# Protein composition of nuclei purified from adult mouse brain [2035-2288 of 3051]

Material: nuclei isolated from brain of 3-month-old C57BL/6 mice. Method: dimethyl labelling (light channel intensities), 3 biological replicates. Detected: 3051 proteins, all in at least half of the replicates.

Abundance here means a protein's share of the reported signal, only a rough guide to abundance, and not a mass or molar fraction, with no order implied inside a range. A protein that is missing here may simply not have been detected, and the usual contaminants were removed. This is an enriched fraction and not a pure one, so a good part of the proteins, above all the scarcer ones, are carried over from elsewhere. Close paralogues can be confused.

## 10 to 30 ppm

| gene | accession | protein name | known location |
| --- | --- | --- | --- |
| Actr1a | P61164 | Alpha-centractin | cytoplasm and cytoskeleton |
| Ago3 | Q8CJF9 | Protein argonaute-3 | cytoplasm and p-body |
| Agpat1 | O35083 | 1-acyl-sn-glycerol-3-phosphate acyltransferase alpha | endoplasmic reticulum |
| Aldh7a1 | Q9DBF1 | Alpha-aminoadipic semialdehyde dehydrogenase | cytoplasm and cytosol |
| Ap3b2 | Q9JME5 | AP-3 complex subunit beta-2 | cytoplasmic vesicle and clathrin-coated vesicle membrane |
| Cnot2 | Q8C5L3 | CCR4-NOT transcription complex subunit 2 | cytoplasm and nucleus |
| Col1a2 | Q01149 | Collagen alpha-2(I) chain | secreted and extracellular space |
| Cop1 | Q9R1A8 | E3 ubiquitin-protein ligase COP1 | nucleus and cytoplasm |
| Ctnnb1 | Q02248 | Catenin beta-1 | cytoplasm and nucleus |
| Dcp1a | Q91YD3 | mRNA-decapping enzyme 1A | cytoplasm and p-body |
| Dda1 | Q9D9Z5 | DET1- and DDB1-associated protein 1 |  |
| Ddx27 | Q921N6 | Probable ATP-dependent RNA helicase DDX27 | nucleus and nucleolus |
| Entpd5 | Q9WUZ9 | Ectonucleoside triphosphate diphosphohydrolase 5 | endoplasmic reticulum and secreted |
| Exoc8 | Q6PGF7 | Exocyst complex component 8 | cytoplasm and perinuclear region |
| Fbxl3 | Q8C4V4 | F-box/LRR-repeat protein 3 | nucleus and cytoplasm |
| Gpd1l | Q3ULJ0 | Glycerol-3-phosphate dehydrogenase 1-like protein | cytoplasm |
| Gstz1 | Q9WVL0 | Maleylacetoacetate isomerase | cytoplasm |
| Gtf2e1 | Q9D0D5 | General transcription factor IIE subunit 1 | nucleus |
| Gtf2h1 | Q9DBA9 | General transcription factor IIH subunit 1 | nucleus |
| Ints8 | Q80V86 | Integrator complex subunit 8 | nucleus and chromosome |
| Jmjd1c | Q69ZK6 | Probable JmjC domain-containing histone demethylation protein 2C | nucleus |
| Macf1 | Q9QXZ0 | Microtubule-actin cross-linking factor 1, isoforms 1/2/3/4 | cytoplasm and cytoskeleton |
| Mad2l1bp | Q9DCX1 | MAD2L1-binding protein | nucleus and nucleoplasm |
| Mamld1 | P0C6A2 | Mastermind-like domain-containing protein 1 | nucleus |
| Mau2 | Q9D2X5 | MAU2 chromatid cohesion factor homolog | nucleus and nucleoplasm |
| Me3 | Q8BMF3 | NADP-dependent malic enzyme, mitochondrial | mitochondrion |
| Med27 | Q9DB40 | Mediator of RNA polymerase II transcription subunit 27 | nucleus |
| Meis1 | Q60954 | Homeobox protein Meis1 | nucleus |
| Men1 | O88559 | Menin | nucleus |
| Ndrg1 | Q62433 | Protein NDRG1 | cytoplasm and cytosol |
| Nfs1 | Q9Z1J3 | Cysteine desulfurase | mitochondrion |
| Nptx1 | Q62443 | Neuronal pentraxin-1 | secreted and cytoplasmic vesicle |
| Nrcam | Q810U4 | Neuronal cell adhesion molecule | cell membrane and cell projection |
| Pitpna | P53810 | Phosphatidylinositol transfer protein alpha isoform | cytoplasm and nucleus |
| Ppil4 | Q9CXG3 | Peptidyl-prolyl cis-trans isomerase-like 4 | nucleus |
| Rpp30 | O88796 | Ribonuclease P protein subunit p30 | nucleus and nucleolus |
| Samm50 | Q8BGH2 | Sorting and assembly machinery component 50 homolog | mitochondrion and cytoplasm |
| Stam | P70297 | Signal transducing adapter molecule 1 | cytoplasm and early endosome membrane |
| Stat5b | P42232 | Signal transducer and activator of transcription 5B | cytoplasm and nucleus |
| Stx18 | Q8VDS8 | Syntaxin-18 | endoplasmic reticulum and Golgi |
| Sugt1 | Q9CX34 | Protein SGT1 homolog | cytoplasm and nucleus |
| Taf8 | Q9EQH4 | Transcription initiation factor TFIID subunit 8 | nucleus and cytoplasm |
| Tpd52l2 | Q9CYZ2 | Tumor protein D54 |  |
| Wac | Q924H7 | WW domain-containing adapter protein with coiled-coil | nucleus |
| Zc3h13 | E9Q784 | Zinc finger CCCH domain-containing protein 13 | nucleus and nucleoplasm |
| Znf830 | Q8R1N0 | Zinc finger protein 830 | nucleus and chromosome |

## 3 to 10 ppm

| gene | accession | name | known location |
| --- | --- | --- | --- |
| Abcf2 | Q99LE6 | ATP-binding cassette sub-family F member 2 |  |
| Acadsb | Q9DBL1 | Short/branched chain specific acyl-CoA dehydrogenase, mitochondrial | mitochondrion |
| Actr10 | Q9QZB7 | Actin-related protein 10 | cytoplasm and cytoskeleton |
| Alkbh5 | Q3TSG4 | RNA demethylase ALKBH5 | nucleus |
| Ank3 | G5E8K5 | Ankyrin-3 | cytoplasm and cytoskeleton |
| Ankrd17 | Q99NH0 | Ankyrin repeat domain-containing protein 17 | cytoplasm and nucleus |
| Araf | P04627 | Serine/threonine-protein kinase A-Raf |  |
| Arhgap26 | Q6ZQ82 | Rho GTPase-activating protein 26 | cell junction and focal adhesion |
| Arid4a | F8VPQ2 | AT-rich interactive domain-containing protein 4A | nucleus |
| Arl8a | Q8VEH3 | ADP-ribosylation factor-like protein 8A | late endosome membrane and lysosome |
| Arpc5l | Q9D898 | Actin-related protein 2/3 complex subunit 5-like protein | cytoplasm and cytoskeleton |
| Asns | Q61024 | Asparagine synthetase [glutamine-hydrolyzing] |  |
| Atp6v1d | P57746 | V-type proton ATPase subunit D | membrane and cytoplasmic vesicle |
| Bms1 | Q6PGF5 | BMS1 homolog, ribosome assembly protein (Yeast) |  |
| Bod1l | E9Q6J5 | Biorientation of chromosomes in cell division protein 1-like 1 | chromosome |
| Bpnt1 | Q9Z0S1 | 3'(2'),5'-bisphosphate nucleotidase 1 |  |
| Btaf1 | E9QAE3 | B-TFIID TATA-box binding protein associated factor 1 |  |
| Capns1 | O88456 | Calpain small subunit 1 | cytoplasm and cell membrane |
| Cbln3 | Q9JHG0 | Cerebellin-3 | endoplasmic reticulum and Golgi |
| Cbx7 | Q8VDS3 | Chromobox protein homolog 7 | nucleus and chromosome |
| Ccnl1 | Q52KE7 | Cyclin-L1 | nucleus and nucleoplasm |
| Cdc23 | Q8BGZ4 | Cell division cycle protein 23 homolog |  |
| Cdc37 | Q61081 | Hsp90 co-chaperone Cdc37 | cytoplasm |
| Cdk13 | Q69ZA1 | Cyclin-dependent kinase 13 | nucleus |
| Cdk7 | Q03147 | Cyclin-dependent kinase 7 | nucleus and cytoplasm |
| Celf5 | D3Z4C5 | CUGBP, Elav-like family member 5 |  |
| Chd8 | Q09XV5 | Chromodomain-helicase-DNA-binding protein 8 | nucleus |
| Clip1 | Q922J3 | CAP-Gly domain-containing linker protein 1 | cytoplasm and cytoskeleton |
| Clpp | O88696 | ATP-dependent Clp protease proteolytic subunit, mitochondrial | mitochondrion |
| Cnot10 | Q8BH15 | CCR4-NOT transcription complex subunit 10 | cytoplasm and nucleus |
| Cog7 | Q3UM29 | Conserved oligomeric Golgi complex subunit 7 | Golgi |
| Coro2b | Q8BH44 | Coronin-2B | cytoplasm and cytoskeleton |
| Crebrf | Q8CDG5 | CREB3 regulatory factor | nucleus |
| Csrnp3 | P59055 | Cysteine/serine-rich nuclear protein 3 | nucleus |
| Cst3 | P21460 | Cystatin-C | secreted |
| Ctcf | Q61164 | Transcriptional repressor CTCF | nucleus and nucleoplasm |
| Ctsa | P16675 | Lysosomal protective protein | lysosome |
| Custos | Q3UY34 | Protein CUSTOS | nucleus |
| Dad1 | P61804 | Dolichyl-diphosphooligosaccharide--protein glycosyltransferase subunit DAD1 | endoplasmic reticulum |
| Daxx | O35613 | Death domain-associated protein 6 | cytoplasm and nucleus |
| Ddx25 | Q9QY15 | ATP-dependent RNA helicase DDX25 | cytoplasm and nucleus |
| Dhx38 | Q80X98 | Pre-mRNA-splicing factor ATP-dependent RNA helicase PRP16 |  |
| Dnaja4 | Q9JMC3 | DnaJ homolog subfamily A member 4 | membrane |
| Dnajb2 | Q9QYI5 | DnaJ homolog subfamily B member 2 | cytoplasm and nucleus |
| Dnajc17 | Q91WT4 | DnaJ homolog subfamily C member 17 | cytoplasm and nucleus |
| Dnmt3a | O88508 | DNA (cytosine-5)-methyltransferase 3A | nucleus and chromosome |
| Dync1i2 | O88487 | Cytoplasmic dynein 1 intermediate chain 2 | cytoplasm and cytoskeleton |
| Eci2 | Q9WUR2 | Enoyl-CoA delta isomerase 2 | mitochondrion and peroxisome |
| Endod1 | Q8C522 | Endonuclease domain-containing 1 protein | secreted |
| Endog | O08600 | Endonuclease G, mitochondrial | mitochondrion |
| Ercc1 | P07903 | DNA excision repair protein ERCC-1 | nucleus |
| Ergic3 | Q9CQE7 | Endoplasmic reticulum-Golgi intermediate compartment protein 3 | endoplasmic reticulum and Golgi |
| Erlin1 | Q91X78 | Erlin-1 | endoplasmic reticulum |
| Ermn | Q5EBJ4 | Ermin | cytoplasm and cytoskeleton |
| Ess2 | O70279 | Splicing factor ESS-2 homolog | nucleus |
| Etnppl | Q8BWU8 | Ethanolamine-phosphate phospho-lyase | mitochondrion |
| Etv6 | P97360 | Transcription factor ETV6 | nucleus |
| Exosc10 | P56960 | Exosome complex component 10 | cytoplasm and nucleus |
| Exosc7 | Q9D0M0 | Exosome complex exonuclease RRP42 | nucleus and nucleolus |
| Exosc9 | Q9JHI7 | Exosome complex component RRP45 | cytoplasm and nucleus |
| Extl2 | Q9ES89 | Exostosin-like 2 | endoplasmic reticulum |
| Fam118a | Q91YN1 | Protein FAM118A | membrane |
| Fbxo38 | Q8BMI0 | F-box only protein 38 | cytoplasm and cytosol |
| Fmod | P50608 | Fibromodulin | secreted and extracellular space |
| Fry | E9Q8I9 | Protein furry homolog | cytoplasm and cytoskeleton |
| Gaa | P70699 | Lysosomal alpha-glucosidase | lysosome |
| Gad1 | P48318 | Glutamate decarboxylase 1 |  |
| Gdap1l1 | Q8VE33 | Ganglioside-induced differentiation-associated protein 1-like 1 |  |
| Gdpd1 | Q9CRY7 | Lysophospholipase D GDPD1 | cytoplasm and membrane |
| Ggps1 | Q9WTN0 | Geranylgeranyl pyrophosphate synthase | cytoplasm and perinuclear region |
| Gk | Q64516 | Glycerol kinase | mitochondrion and nucleus |
| Gnai2 | P08752 | Guanine nucleotide-binding protein G(i) subunit alpha-2 | cytoplasm and cytoskeleton |
| Golga2 | Q921M4 | Golgin subfamily A member 2 | Golgi and endoplasmic reticulum |
| Golph3 | Q9CRA5 | Golgi phosphoprotein 3 | Golgi and mitochondrion |
| Gosr2 | O35166 | Golgi SNAP receptor complex member 2 | Golgi and endoplasmic reticulum |
| Gprasp1 | Q5U4C1 | G-protein coupled receptor-associated sorting protein 1 | cytoplasm |
| Grcc10 | O35127 | Protein C10 | cytoplasm |
| Grm1 | P97772 | Metabotropic glutamate receptor 1 | cell membrane and postsynaptic cell membrane |
| Grsf1 | Q8C5Q4 | G-rich sequence factor 1 | mitochondrion |
| Gtf2f2 | Q8R0A0 | General transcription factor IIF subunit 2 | nucleus |
| Gtf2h2 | Q9JIB4 | General transcription factor IIH subunit 2 | nucleus |
| Gtpbp1 | O08582 | GTP-binding protein 1 | cytoplasm |
| Gucy1b1 | O54865 | Guanylate cyclase soluble subunit beta-1 | cytoplasm |
| Hagh | Q99KB8 | Hydroxyacylglutathione hydrolase, mitochondrial | mitochondrion and cytoplasm |
| Haghl | Q9DB32 | Hydroxyacylglutathione hydrolase-like protein |  |
| Hexa | P29416 | Beta-hexosaminidase subunit alpha | lysosome |
| Hsd17b13 | Q8VCR2 | 17-beta-hydroxysteroid dehydrogenase 13 | lipid droplet and endoplasmic reticulum |
| Idh1 | O88844 | Isocitrate dehydrogenase [NADP] cytoplasmic | cytoplasm and cytosol |
| Ino80e | D3Z3H0 | INO80 complex subunit E |  |
| Isoc2a | P85094 | Isochorismatase domain-containing protein 2A | cytoplasm and nucleus |
| Kat8 | Q9D1P2 | Histone acetyltransferase KAT8 | nucleus and chromosome |
| Kctd12 | Q6WVG3 | BTB/POZ domain-containing protein KCTD12 | presynaptic cell membrane and postsynaptic cell membrane |
| Klc1 | O88447 | Kinesin light chain 1 | cell projection and growth cone |
| Lamtor2 | Q9JHS3 | Ragulator complex protein LAMTOR2 | late endosome membrane and lysosome |
| Larp4b | Q6A0A2 | La-related protein 4B | cytoplasm and cytosol |
| Leng8 | Q8CBY3 | Leukocyte receptor cluster member 8 homolog |  |
| Lman2l | P59481 | VIP36-like protein | endoplasmic reticulum and Golgi |
| Lpgat1 | Q91YX5 | Acyl-CoA:lysophosphatidylglycerol acyltransferase 1 | endoplasmic reticulum |
| M6pr | P24668 | Cation-dependent mannose-6-phosphate receptor | lysosome |
| Maoa | Q64133 | Amine oxidase [flavin-containing] A | mitochondrion |
| Mat2b | Q99LB6 | Methionine adenosyltransferase 2 subunit beta |  |
| Mcts1/Mcts2 | Q9DB27 | Malignant T-cell-amplified sequence 1 | cytoplasm |
| Me2 | Q99KE1 | NAD-dependent malic enzyme, mitochondrial | mitochondrion |
| Mecr | Q9DCS3 | Enoyl-[acyl-carrier-protein] reductase, mitochondrial | mitochondrion |
| Med12 | A2AGH6 | Mediator of RNA polymerase II transcription subunit 12 | nucleus |
| Med18 | Q9CZ82 | Mediator of RNA polymerase II transcription subunit 18 | nucleus |
| Med22 | Q62276 | Mediator of RNA polymerase II transcription subunit 22 | nucleus |
| Med29 | Q9DB91 | Mediator of RNA polymerase II transcription subunit 29 | nucleus |
| Mettl3 | Q8C3P7 | N(6)-adenosine-methyltransferase catalytic subunit METTL3 | nucleus and cytoplasm |
| Mlh1 | Q9JK91 | DNA mismatch repair protein Mlh1 | nucleus and chromosome |
| Mpc2 | Q9D023 | Mitochondrial pyruvate carrier 2 | mitochondrion |
| Mphosph6 | Q9D1Q1 | M-phase phosphoprotein 6 | nucleus and nucleolus |
| Mre11 | Q61216 | Double-strand break repair protein MRE11 | nucleus and chromosome |
| Msl3 | Q9WVG9 | MSL complex subunit 3 | nucleus |
| Mtnd5 | P03921 | NADH-ubiquinone oxidoreductase chain 5 | mitochondrion |
| Naglu | O88325 | Alpha-N-acetylglucosaminidase |  |
| Nat14 | Q8BVG8 | Probable N-acetyltransferase 14 | membrane |
| Nbas | E9Q411 | Neuroblastoma amplified sequence |  |
| Ndufaf2 | Q59J78 | NADH dehydrogenase [ubiquinone] 1 alpha subcomplex assembly factor 2 | mitochondrion |
| Ndufc2 | Q9CQ54 | NADH dehydrogenase [ubiquinone] 1 subunit C2 | mitochondrion |
| Nfasc | Q810U3 | Neurofascin | cell membrane |
| Nfyb | P63139 | Nuclear transcription factor Y subunit beta | nucleus |
| Nisch | Q80TM9 | Nischarin | cell membrane and cytoplasm |
| Nop2 | Q922K7 | 28S rRNA (cytosine-C(5))-methyltransferase | nucleus and nucleolus |
| Nudt18 | Q3U2V3 | 8-oxo-dGDP phosphatase NUDT18 |  |
| Nufip2 | Q5F2E7 | FMR1-interacting protein NUFIP2 | nucleus and cytoplasm |
| Nxt1 | Q9QZV9 | NTF2-related export protein 1 | nucleus and cytoplasm |
| Ocrl | Q6NVF0 | Inositol polyphosphate 5-phosphatase OCRL | cytoplasmic vesicle and phagosome membrane |
| Pacs1 | Q8K212 | Phosphofurin acidic cluster sorting protein 1 | Golgi |
| Papss1 | Q60967 | Bifunctional 3'-phosphoadenosine 5'-phosphosulfate synthase 1 |  |
| Pbx1 | P41778 | Pre-B-cell leukemia transcription factor 1 | nucleus |
| Pccb | Q99MN9 | Propionyl-CoA carboxylase beta chain, mitochondrial | mitochondrion |
| Pdxdc1 | Q99K01 | Pyridoxal-dependent decarboxylase domain-containing protein 1 |  |
| Pex5 | O09012 | Peroxisomal targeting signal 1 receptor | cytoplasm and cytosol |
| Pgm1 | Q9D0F9 | Phosphoglucomutase-1 | cytoplasm |
| Pgm2l1 | Q8CAA7 | Glucose 1,6-bisphosphate synthase | cytoplasm and cytosol |
| Phb2 | O35129 | Prohibitin-2 | mitochondrion and cytoplasm |
| Pias1 | O88907 | E3 SUMO-protein ligase PIAS1 | nucleus and pml body |
| Plpbp | Q9Z2Y8 | Pyridoxal phosphate homeostasis protein |  |
| Pmm1 | O35621 | Phosphomannomutase 1 | cytoplasm |
| Pomgnt2 | Q8BW41 | Protein O-linked-mannose beta-1,4-N-acetylglucosaminyltransferase 2 | endoplasmic reticulum |
| Ppa1 | Q9D819 | Inorganic pyrophosphatase | cytoplasm |
| Ppm1g | Q61074 | Protein phosphatase 1G | nucleus and membrane |
| Ppp4r3a | Q6P2K6 | Serine/threonine-protein phosphatase 4 regulatory subunit 3A | cytoplasm and cytoskeleton |
| Prkrip1 | Q9CWV6 | PRKR-interacting protein 1 | nucleus and nucleolus |
| Proser1 | Q5PRE5 | Proline and serine-rich protein 1 |  |
| Prpf39 | Q8K2Z2 | Pre-mRNA-processing factor 39 | nucleus |
| Psmb5 | O55234 | Proteasome subunit beta type-5 | cytoplasm and nucleus |
| Pwp1 | Q99LL5 | Periodic tryptophan protein 1 homolog | nucleus and nucleolus |
| Pygm | Q9WUB3 | Glycogen phosphorylase, muscle form |  |
| Q922M7 | Q922M7 | Ashwin | nucleus |
| Rbm24/Rbm38 | D3Z4I3 | RNA-binding protein 24 | nucleus and cytoplasm |
| Rbms1 | Q91W59 | RNA-binding motif, single-stranded-interacting protein 1 | nucleus |
| Rcn1 | Q05186 | Reticulocalbin-1 | endoplasmic reticulum |
| Rfc2 | Q9WUK4 | Replication factor C subunit 2 | nucleus |
| Rfc5 | Q9D0F6 | Replication factor C subunit 5 | nucleus |
| Rgs7 | O54829 | Regulator of G-protein signaling 7 | cytoplasm and cytosol |
| Rif1 | Q6PR54 | Telomere-associated protein RIF1 | nucleus and chromosome |
| Rmnd5a | Q80YQ8 | E3 ubiquitin-protein ligase RMND5A | nucleus and nucleoplasm |
| Rrp1 | P56183 | Ribosomal RNA processing protein 1 homolog A | nucleus and nucleolus |
| Satb1 | Q60611 | DNA-binding protein SATB1 | nucleus and pml body |
| Scaf4 | Q7TSH6 | SR-related and CTD-associated factor 4 | nucleus |
| Scrg1 | O88745 | Scrapie-responsive protein 1 | secreted |
| Sdf4 | Q61112 | 45 kDa calcium-binding protein | Golgi |
| Sgf29 | Q9DA08 | SAGA-associated factor 29 | nucleus |
| Sh3glb2 | Q8R3V5 | Endophilin-B2 | cytoplasm |
| Sik3 | Q6P4S6 | Serine/threonine-protein kinase SIK3 | cytoplasm |
| Sox5 | P35710 | Transcription factor SOX-5 | nucleus |
| Sparcl1 | P70663 | SPARC-like protein 1 | secreted and extracellular space |
| Spcs1 | Q9D958 | Signal peptidase complex subunit 1 | endoplasmic reticulum |
| Stat1 | P42225 | Signal transducer and activator of transcription 1 | cytoplasm and nucleus |
| Stk39 | Q9Z1W9 | STE20/SPS1-related proline-alanine-rich protein kinase | cytoplasm and nucleus |
| Stoml2 | Q99JB2 | Stomatin-like protein 2, mitochondrial | cell membrane and mitochondrion |
| Tada1 | Q99LM9 | Transcriptional adapter 1 | nucleus |
| Tars1 | Q9D0R2 | Threonine--tRNA ligase 1, cytoplasmic | cytoplasm |
| Timm8a1/Timm8a2 | Q9WVA2 | Mitochondrial import inner membrane translocase subunit Tim8 A | mitochondrion |
| Tmed5 | Q9CXE7 | Transmembrane emp24 domain-containing protein 5 | endoplasmic reticulum and Golgi |
| Tmem214 | Q8BM55 | Transmembrane protein 214 | endoplasmic reticulum |
| Tmt1a | Q8C6B0 | Methyltransferase like 7A1 |  |
| Tomm22 | Q9CPQ3 | Mitochondrial import receptor subunit TOM22 homolog | mitochondrion |
| Tpm1 | P58771 | Tropomyosin alpha-1 chain | cytoplasm and cytoskeleton |
| Tpp2 | Q64514 | Tripeptidyl-peptidase 2 | cytoplasm and nucleus |
| Trap1 | Q9CQN1 | Heat shock protein 75 kDa, mitochondrial | mitochondrion |
| Trim32 | Q8CH72 | E3 ubiquitin-protein ligase TRIM32 | cytoplasm |
| Trip12 | G5E870 | E3 ubiquitin-protein ligase TRIP12 | nucleus and nucleoplasm |
| Trmt1l | A2RSY6 | tRNA (guanine(27)-N(2))-dimethyltransferase | nucleus and nucleolus |
| Ttc3 | O88196 | E3 ubiquitin-protein ligase TTC3 | nucleus and cytoplasm |
| Ttc33 | Q9D6K7 | Tetratricopeptide repeat protein 33 |  |
| Txndc12 | Q9CQU0 | Thioredoxin domain-containing protein 12 | endoplasmic reticulum |
| Ube2j1 | Q9JJZ4 | Ubiquitin-conjugating enzyme E2 J1 | endoplasmic reticulum |
| Ubl4a | P21126 | Ubiquitin-like protein 4A | cytoplasm and cytosol |
| Ufm1 | P61961 | Ubiquitin-fold modifier 1 | nucleus and cytoplasm |
| Vps28 | Q9D1C8 | Vacuolar protein sorting-associated protein 28 homolog | cell membrane and late endosome membrane |
| Vps45 | P97390 | Vacuolar protein sorting-associated protein 45 | Golgi and endosome membrane |
| Wasf1 | Q8R5H6 | Actin-binding protein WASF1 | cytoplasm and cytoskeleton |
| Wbp2 | P97765 | WW domain-binding protein 2 | cytoplasm and nucleus |
| Wdr47 | Q8CGF6 | WD repeat-containing protein 47 | cytoplasm and cytoskeleton |
| Wdr6 | Q99ME2 | tRNA (34-2'-O)-methyltransferase regulator WDR6 | cytoplasm |
| Wiz | O88286 | Protein Wiz | nucleus |
| Zcchc10 | Q9CX48 | Zinc finger CCHC domain-containing protein 10 |  |
| Zhx1 | P70121 | Zinc fingers and homeoboxes protein 1 | nucleus |
| Zkscan16 | A2ALW2 | Zinc finger with KRAB and SCAN domains 16 |  |
| Zmpste24 | Q80W54 | CAAX prenyl protease 1 homolog | endoplasmic reticulum and nucleus |
| Znf131 | Q8K3J5 | Zinc finger protein 131 | nucleus |
| Znf281 | Q99LI5 | Zinc finger protein 281 | nucleus |
| Znf532 | Q6NXK2 | Zinc finger protein 532 | nucleus |
| Znf592 | Q8BHZ4 | Zinc finger protein 592 | nucleus |
| Znf687 | Q9D2D7 | Zinc finger protein 687 | cytoplasm and nucleus |